# Xenopus laevis Large ribosomal subunit protein uL2 (rpl8)

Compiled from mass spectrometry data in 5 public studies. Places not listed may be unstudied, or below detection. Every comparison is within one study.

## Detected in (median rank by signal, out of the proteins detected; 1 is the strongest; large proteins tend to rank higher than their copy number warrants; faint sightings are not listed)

• oocytes; no. 160 of 5100 (1 study)
• animal cap blastomeres; no. 190 of 740 (1 study)

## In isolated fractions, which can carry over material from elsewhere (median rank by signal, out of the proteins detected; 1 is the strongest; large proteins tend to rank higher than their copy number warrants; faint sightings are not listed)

• egg extract, sucrose gradient fraction; no. 270 of 2000 (1 study)
• egg extract, chromatin; no. 220 of 780 (2 studies, 140 to 300)

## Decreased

• UV-C irradiated DNA vs untreated DNA, in sperm chromatin re-isolated from Xenopus laevis egg extract: 1.9-fold (n=4)